Title: MGDG 18:1_18:1

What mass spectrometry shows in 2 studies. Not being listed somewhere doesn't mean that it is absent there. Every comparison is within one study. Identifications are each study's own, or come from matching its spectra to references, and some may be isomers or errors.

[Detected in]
* bulb (Allium sativum) — 1 study
* shoot (Arabidopsis thaliana) — 1 study
* fruit (Fragaria x ananassa) — 1 study
* leaf (Lactuca sativa) — 1 study
* fruit (Malus domestica) — 1 study
* feces (Mus musculus) — 1 study
* leaf (Ocimum basilicum) — 1 study
* fruit (Solanum lycopersicum) — 1 study

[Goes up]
* upper-ground parts of 17-day-old Arabidopsis thaliana Col-0 plants grown on agar plates | heat stress (38 °C, 1 day) vs control (22 °C) | 3.5-fold (n=3)